# Arabidopsis thaliana Ras-related protein RABD2b (RABD2B)

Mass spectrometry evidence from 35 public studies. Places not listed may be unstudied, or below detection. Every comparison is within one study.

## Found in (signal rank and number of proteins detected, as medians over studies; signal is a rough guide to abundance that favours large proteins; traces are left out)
cell suspension culture: #440 of 4800 (1 study)
shoot: #590 of 4400 (5 studies, 450 to 2700)
cultured cells: #560 of 3500 (1 study)
seedling (Arabidopsis thaliana with Actinacidiphila bryophytorum): #500 of 2400 (1 study)
seedling (Arabidopsis thaliana with Actinacidiphila cocklensis): #510 of 2400 (1 study)
root: #1100 of 5700 (6 studies, 250 to 3700)
seedling: #970 of 3900 (10 studies, middle half 440 to 1800)
seed: #2000 of 7800 (1 study)
leaf: #1400 of 3100 (4 studies, 920 to 1900)
dry seed: #1600 of 2800 (1 study)
whole plant: #2400 of 4800 (4 studies, 630 to 4200)
rosette: #2300 of 4000 (2 studies, 1100 to 3600)

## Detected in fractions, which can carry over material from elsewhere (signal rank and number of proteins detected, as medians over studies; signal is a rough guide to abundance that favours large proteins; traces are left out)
hypocotyl, membranes: #95 of 910 (1 study)
cultured cells, clathrin-coated vesicles: #360 of 3400 (1 study)
shoot, thylakoids: #360 of 2600 (1 study)
cell suspension culture, soluble fraction: #640 of 6000 (1 study)

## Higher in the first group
var1-1 mutant vs wild type, under cold stress at 12 °C — whole Arabidopsis thaliana plants — 1.9-fold (n=3)
nitrogen starvation vs control with nitrogen — Arabidopsis thaliana Col-0 plants — 1.7-fold (n=4)
nitrogen starvation vs control with nitrogen, in atg5 knockout — Arabidopsis thaliana plants — 1.8-fold (n=4)
nitrogen starvation vs control with nitrogen, in atg7 knockout — Arabidopsis thaliana plants — 1.7-fold (n=4)
nitrogen starvation vs control with nitrogen, in atg8 nine-gene mutant — Arabidopsis thaliana plants — 1.7-fold (n=4)

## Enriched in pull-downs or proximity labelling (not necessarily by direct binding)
SWP73B-YFP pull-down vs YFP-only control — anti-GFP pull-downs from three-week-old Arabidopsis thaliana plants — 2.2-fold (n=6)

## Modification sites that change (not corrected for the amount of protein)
K182 ubiquitination (K-ε-GG) (Q9FPJ4): dexamethasone (10 µM, 6 h, VND7 induction) vs mock, in VND7-VP16-GR line — 10-day-old Arabidopsis thaliana seedlings — quantified only in VND7 DEX (n=4)